Deep proteome of human induced pluripotent stem cells [1-318 of 7963]

Human induced pluripotent stem cells grown on Matrigel were detached with EDTA, washed and lysed whole. Their digested proteins were split into many high-pH reversed-phase fractions to reach deep coverage. The spectra were searched against the standard human protein database plus candidate peptides from open reading frames that ribosome profiling shows are translated but that were previously annotated as non-coding.

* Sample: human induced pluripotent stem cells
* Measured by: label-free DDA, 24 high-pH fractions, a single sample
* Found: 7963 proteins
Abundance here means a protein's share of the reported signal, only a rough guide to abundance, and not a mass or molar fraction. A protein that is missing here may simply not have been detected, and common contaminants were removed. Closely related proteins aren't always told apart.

rank	gene	protein_id	share (%)
1	ACTB/ACTG1	P60709	1.1
2	EEF1A1/EEF1A1P5	P68104	1
3	FASN	P49327	1
4	GAPDH	P04406	1
5	HSP90AB1	P08238	1
6	TUBB2B	Q9BVA1	0.87
7	HSPA8	P11142	0.74
8	EEF2	P13639	0.61
9	FLNA	P21333	0.57
10	HSP90AA1	P07900	0.55
11	HNRNPA1	P09651	0.53
12	HSPD1	P10809	0.51
13	CLTC	Q00610	0.45
14	HNRNPA2B1	P22626	0.45
15	ALDOA	P04075	0.44
16	MYH10	P35580	0.44
17	SERPINH1	P50454	0.44
18	TUBA1B	P68363	0.4
19	ATP5F1B	P06576	0.39
20	PKM	P14618	0.35
21	HNRNPK	P61978	0.35
22	NPM1	P06748	0.34
23	XRCC5	P13010	0.34
24	H4C1	P62805	0.32
25	PRKDC	P78527	0.32
26	SPTAN1	Q13813	0.3
27	MYH9	P35579	0.3
28	TKT	P29401	0.3
29	H2AC20/H2AC18	Q16777	0.29
30	PDIA3	P30101	0.29
31	XRCC6	P12956	0.29
32	MATR3	P43243	0.27
33	H2BC14/H2BC15/H2BC9/…	Q99879	0.27
34	DPYSL2	Q16555	0.27
35	L1TD1	Q5T7N2	0.27
36	RPL3	P39023	0.27
37	HSP90B1	P14625	0.26
38	DHX9	Q08211	0.26
39	DYNC1H1	Q14204	0.26
40	LRPPRC	P42704	0.26
41	VCP	P55072	0.26
42	PTBP1	P26599	0.26
43	IPO5	O00410	0.26
44	KPNB1	Q14974	0.26
45	HNRNPU	Q00839	0.25
46	ENO1	P06733	0.25
47	SPTBN1	Q01082	0.25
48	CCT2	P78371	0.24
49	HSPA9	P38646	0.24
50	PPIA	P62937	0.23
51	GANAB	Q14697	0.23
52	EIF4A1	P60842	0.23
53	RPS27A	P62979	0.23
54	SNRNP200	O75643	0.23
55	HNRNPH1	P31943	0.23
56	EIF5A/EIF5AL1	P63241	0.23
57	DDX39B	Q13838	0.23
58	HNRNPM	P52272	0.23
59	ACTN4	O43707	0.22
60	NME2	P22392	0.21
61	LDHB	P07195	0.21
62	RPL15	P61313	0.21
63	RPS4X	P62701	0.21
64	PGAM1	P18669	0.2
65	ATIC	P31939	0.2
66	DDX3X	O00571	0.2
67	CSE1L	P55060	0.2
68	CCT6A	P40227	0.19
69	MDN1	Q9NU22	0.19
70	ATP5F1A	P25705	0.19
71	ACLY	P53396	0.19
72	SFPQ	P23246	0.19
73	RPL7	P18124	0.19
74	CALR	P27797	0.19
75	PGK1	P00558	0.18
76	HNRNPA3	P51991	0.18
77	CCT3	P49368	0.18
78	HSPA5	P11021	0.18
79	ILF3	Q12906	0.18
80	MDH2	P40926	0.18
81	DPYSL3	Q14195	0.18
82	DNMT3B	Q9UBC3	0.17
83	RPL10	P27635	0.17
84	VCL	P18206	0.17
85	ACTN1	P12814	0.17
86	SERBP1	Q8NC51	0.17
87	PARP1	P09874	0.17
88	DHX15	O43143	0.17
89	CCT8	P50990	0.17
90	DDX21	Q9NR30	0.17
91	PFAS	O15067	0.17
92	P4HB	P07237	0.17
93	MCM6	Q14566	0.17
94	RAN	P62826	0.16
95	RPS15	P62841	0.16
96	RPL6	Q02878	0.16
97	H2AZ2/H2AZ1	Q71UI9	0.16
98	SF3B1	O75533	0.16
99	CAD	P27708	0.16
100	NCL	P19338	0.16
101	IMPDH2	P12268	0.16
102	NASP	P49321	0.16
103	MCM4	P33991	0.16
104	RPS3	P23396	0.16
105	HSPA4	P34932	0.16
106	UGP2	Q16851	0.16
107	GCN1	Q92616	0.15
108	FBL	P22087	0.15
109	FLNB	O75369	0.15
110	PSMD2	Q13200	0.15
111	SND1	Q7KZF4	0.15
112	HNRNPL	P14866	0.15
113	TPT1	P13693	0.15
114	HSP90AB2P	Q58FF8	0.14
115	PRDX1	Q06830	0.14
116	LDHA	P00338	0.14
117	PABPC1/PABPC3	P11940	0.14
118	RPL5	P46777	0.14
119	TRIM28	Q13263	0.14
120	YWHAE	P62258	0.14
121	RPS9	P46781	0.14
122	PDIA6	Q15084	0.14
123	TPI1	P60174	0.14
124	ALDH18A1	P54886	0.14
125	MTHFD1	P11586	0.14
126	SHMT2	P34897	0.14
127	GDI2	P50395	0.14
128	RPS7	P62081	0.14
129	SOD1	P00441	0.14
130	AHCY	P23526	0.14
131	GPI	P06744	0.13
132	CAND1	Q86VP6	0.13
133	G3BP1	Q13283	0.13
134	RPL12	P30050	0.13
135	DDX17	Q92841	0.13
136	CCT4	P50991	0.13
137	MCM2	P49736	0.13
138	TPM3	P06753	0.13
139	NAP1L1	P55209	0.13
140	RPN1	P04843	0.13
141	FSCN1	Q16658	0.13
142	SET	Q01105	0.13
143	DDX5	P17844	0.12
144	IGF2BP1	Q9NZI8	0.12
145	TUBB4B	P68371	0.12
146	TCP1	P17987	0.12
147	MCM3	P25205	0.12
148	RPSA	P08865	0.12
149	MCM5	P33992	0.12
150	RCC2	Q9P258	0.12
151	PDIA4	P13667	0.12
152	RPS3A	P61247	0.12
153	CCT7	Q99832	0.12
154	SLC25A4	P12235	0.12
155	MYBBP1A	Q9BQG0	0.12
156	EEF1G	P26641	0.12
157	HNRNPA0	Q13151	0.12
158	PPP2R1A	P30153	0.12
159	HYOU1	Q9Y4L1	0.12
160	RPL10A	P62906	0.12
161	HUWE1	Q7Z6Z7	0.12
162	CCT5	P48643	0.12
163	RPL17	P18621	0.12
164	TUFM	P49411	0.12
165	GART	P22102	0.11
166	STIP1	P31948	0.11
167	CHD4	Q14839	0.11
168	PFN1	P07737	0.11
169	IARS1	P41252	0.11
170	GMPS	P49915	0.11
171	MYL6	P60660	0.11
172	RACK1	P63244	0.11
173	RBBP4	Q09028	0.11
174	EIF3A	Q14152	0.11
175	EIF3B	P55884	0.11
176	XPO1	O14980	0.11
177	EPRS1	P07814	0.11
178	PDCD11	Q14690	0.11
179	EFTUD2	Q15029	0.11
180	PLEC	Q15149	0.1
181	DBN1	Q16643	0.1
182	PHGDH	O43175	0.1
183	RPS14	P62263	0.1
184	PRDX6	P30041	0.1
185	RPL14	P50914	0.1
186	HNRNPC	P07910	0.1
187	RPS20	P60866	0.1
188	UCHL1	P09936	0.099
189	BCLAF1	Q9NYF8	0.098
190	HSPA1B/HSPA1A	P0DMV9	0.098
191	KHSRP	Q92945	0.098
192	CTSC	P53634	0.097
193	UBR4	Q5T4S7	0.097
194	PSAT1	Q9Y617	0.096
195	IDH1	O75874	0.096
196	DARS1	P14868	0.096
197	SF3B3	Q15393	0.095
198	NONO	Q15233	0.095
199	USP7	Q93009	0.094
200	TOP2A	P11388	0.094
201	CNDP2	Q96KP4	0.094
202	UBA1	P22314	0.093
203	EIF5B	O60841	0.092
204	KRT8	P05787	0.092
205	RARS1	P54136	0.092
206	RANBP2	P49792	0.092
207	HNRNPD	Q14103	0.092
208	RPS12	P25398	0.092
209	UQCRC2	P22695	0.091
210	ECPAS	Q5VYK3	0.091
211	PRPF8	Q6P2Q9	0.09
212	RPLP2	P05387	0.09
213	EIF4G1	Q04637	0.089
214	EIF3E	P60228	0.089
215	HMGB1	P09429	0.089
216	NOP56	O00567	0.089
217	ACACA	Q13085	0.089
218	HEATR1	Q9H583	0.088
219	RPS18	P62269	0.086
220	CFL1	P23528	0.086
221	PA2G4	Q9UQ80	0.086
222	PPP1CA	P62136	0.086
223	RPLP0/RPLP0P6	P05388	0.085
224	HMGCS1	Q01581	0.085
225	GSPT1	P15170	0.085
226	AK4	P27144	0.084
227	IMMT	Q16891	0.084
228	IPO4	Q8TEX9	0.084
229	BSG	P35613	0.084
230	TXN	P10599	0.083
231	HNRNPR	B4DT28	0.083
232	SSB	P05455	0.083
233	DDB1	Q16531	0.083
234	MCM7	P33993	0.083
235	PHB1	P35232	0.083
236	DDOST	P39656	0.083
237	BRIX1	Q8TDN6	0.083
238	CKB	P12277	0.082
239	AARS1	P49588	0.082
240	NUMA1	Q14980	0.081
241	SMARCC1	Q92922	0.081
242	PSIP1	O75475	0.081
243	EIF3I	Q13347	0.08
244	PGD	P52209	0.08
245	MTREX	P42285	0.079
246	RPS16	P62249	0.078
247	RPL19	P84098	0.078
248	ANXA5	P08758	0.078
249	GTF2I	P78347	0.078
250	KARS1	Q15046	0.078
251	LIN28A	Q9H9Z2	0.078
252	WARS1	P23381	0.077
253	COPA	P53621	0.077
254	TARS1	P26639	0.076
255	VARS1	P26640	0.076
256	PSMC5	P62195	0.076
257	PSMD11	O00231	0.076
258	GSTP1	P09211	0.075
259	CTNNA1	P35221	0.075
260	PSMC4	P43686	0.075
261	QARS1	P47897	0.075
262	IPO7	O95373	0.075
263	RPL8	P62917	0.074
264	OTUB1	Q96FW1	0.074
265	EEF1D	P29692	0.074
266	HSPH1	Q92598	0.074
267	ADAR	P55265	0.074
268	HDLBP	Q00341	0.074
269	TJP1	Q07157	0.074
270	RUVBL1	Q9Y265	0.074
271	PSMC1	P62191	0.074
272	KRT19	P08727	0.074
273	NUP205	Q92621	0.074
274	FKBP4	Q02790	0.074
275	TPR	P12270	0.073
276	NPEPPS	P55786	0.073
277	PSMC6	P62333	0.072
278	PSMD7	P51665	0.072
279	HSPE1	P61604	0.072
280	RPL21	P46778	0.072
281	RANGAP1	P46060	0.071
282	SRSF7	Q16629	0.071
283	BANF1	O75531	0.071
284	DDX1	Q92499	0.071
285	GLDC	P23378	0.071
286	RBBP7	Q16576	0.071
287	THRAP3	Q9Y2W1	0.071
288	MIF	P14174	0.071
289	RPL23A	P62750	0.071
290	RBM14	Q96PK6	0.07
291	EIF4G2	P78344	0.07
292	TRAP1	Q12931	0.07
293	THY1	P04216	0.07
294	EZR	P15311	0.069
295	CAP1	Q01518	0.069
296	MACF1	H3BPE1	0.069
297	UBE2N/UBE2NL	P61088	0.069
298	NUP155	O75694	0.069
299	PSMA1	P25786	0.069
300	RPS15A	P62244	0.068
301	YARS1	P54577	0.068
302	RPL4	P36578	0.068
303	LMNB1	P20700	0.068
304	EIF3C/EIF3CL	Q99613	0.068
305	IQGAP1	P46940	0.067
306	RPL18A	Q02543	0.067
307	COPB1	P53618	0.067
308	PSMA6	P60900	0.067
309	CTNND1	O60716	0.067
310	SMARCA5	O60264	0.067
311	PHB2	Q99623	0.066
312	ANXA6	P08133	0.066
313	SF3A3	Q12874	0.066
314	HNRNPAB	Q99729	0.066
315	RPS17	P08708	0.066
316	PDS5B	Q9NTI5	0.066
317	DLD	P09622	0.066
318	HINT1	P49773	0.066

Cytoskeletal, translation, chaperone and glycolytic proteins lead the list, as expected for cultured cells. Fatty acid synthase ranks among the most abundant proteins, consistent with the high lipogenic activity of rapidly dividing pluripotent cells. L1TD1, a protein typical of pluripotent stem cells, is also near the top.